Title: gltB – Glutamate synthase, large subunit, Staphylococcus aureus

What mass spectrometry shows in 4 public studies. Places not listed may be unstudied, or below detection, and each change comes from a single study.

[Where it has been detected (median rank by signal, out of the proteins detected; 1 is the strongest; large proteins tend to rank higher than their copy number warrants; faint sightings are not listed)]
• cultured cells | no. 820 of 1400 (4 studies, 740 to 1100)

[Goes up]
• cefazolin (16 µg/mL) vs untreated, in Staphylococcus aureus USA300 JE2 cultures in BHI broth: 2.7× (n=3)

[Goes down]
• 500 µM 2,2-dipyridyl (6 h) vs untreated, in Staphylococcus aureus USA300 LAC wild-type cells grown in TSB: 11× (n=3)
• 16 h vs 3 h of growth, in cells of Staphylococcus aureus USA300 LAC grown in TSB: 1.5× (n=4)